# Exog (Nuclease EXOG, mitochondrial) in Rattus norvegicus

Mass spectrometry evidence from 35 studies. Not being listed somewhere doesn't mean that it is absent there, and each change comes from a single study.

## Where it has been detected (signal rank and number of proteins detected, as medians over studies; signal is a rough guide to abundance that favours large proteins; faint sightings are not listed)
  cortical neurons	rank 1800 of 4700 (1 study)
  medial amygdala	rank 1900 of 4500 (1 study)
  brain	rank 1800 of 3900 (3 studies, 1400 to 2200)
  hippocampus	rank 2100 of 4600 (8 studies, middle half 1700 to 2500)
  cerebral cortex	rank 1900 of 3900 (1 study)
  neocortex	rank 1800 of 3300 (1 study)
  frontal cortex	rank 2500 of 5800 (2 studies, 2300 to 2700)
  spinal cord	rank 2700 of 6700 (2 studies)
  nucleus accumbens	rank 2700 of 5900 (2 studies, 2500 to 2900)
  liver	rank 2900 of 5600 (2 studies, 2900 to 3000)
  medial prefrontal cortex	rank 2700 of 4500 (1 study)
  kidney	rank 3700 of 7600 (2 studies, 2400 to 4900)
  atrial cardiomyocytes	rank 2900 of 4400 (1 study)
  glomerulus	rank 3400 of 6200 (1 study)
  kidney tubules	rank 3500 of 5900 (1 study)
  left atrium	rank 3400 of 5600 (1 study)
  INS-1 cells	rank 3300 of 5000 (1 study)
  heart	rank 3800 of 6500 (2 studies, 3500 to 4100)
  NR8383 cells	rank 3700 of 6000 (1 study)
  heart primordium	rank 4300 of 7200 (1 study)
  right atrium	rank 3900 of 5700 (1 study)
  primitive heart tube	rank 4300 of 7100 (1 study)
  neurointermediate lobe of pituitary	rank 4500 of 7400 (2 studies, 4200 to 4800)
  bone marrow mesenchymal stromal cells	rank 4800 of 7300 (1 study)
  INS-1E cells	rank 5800 of 10000 (1 study)

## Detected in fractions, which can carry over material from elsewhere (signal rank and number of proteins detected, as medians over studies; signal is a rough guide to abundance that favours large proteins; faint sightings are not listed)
  L6 myoblasts, membranes	rank 1200 of 6200 (1 study)
  hippocampus, synaptoneurosomes	rank 1000 of 3800 (1 study)
  frontal cortex, synaptosomes	rank 1600 of 6700 (1 study)

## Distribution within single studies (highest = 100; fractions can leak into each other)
  tumor cell spheroids 100, angiotumoroids 83, microvascular fragment spheroids 41
  fractions of INS-1E cells: nucleus 100, membranes 80, whole 30

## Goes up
  angiotumoroid (tumor cells plus microvascular fragments) vs microvascular fragment spheroid — angiotumoroids of primary rat breast tumor cells co-cultured with adipose-derived microvascular fragments in low-attachment culture vs spheroids of rat adipose-derived microvascular fragments grown in low-attachment culture — 2x (n=4)

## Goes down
  3 days of differentiation vs undifferentiated myoblasts — membrane-enriched fraction of rat L6 myoblast cell line differentiated into myotubes — 1.5x (n=3)
  7-day myotubes vs undifferentiated myoblasts — membrane-enriched fraction of rat L6 myoblast cell line differentiated into myotubes — 1.7x (n=3)

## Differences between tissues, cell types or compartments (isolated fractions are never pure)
  membrane fraction vs total lysate — Rattus norvegicus INS-1E cells — 1.9x higher (n=3)
  nucleus vs total lysate — Rattus norvegicus INS-1E cells — 3.1x higher (n=3)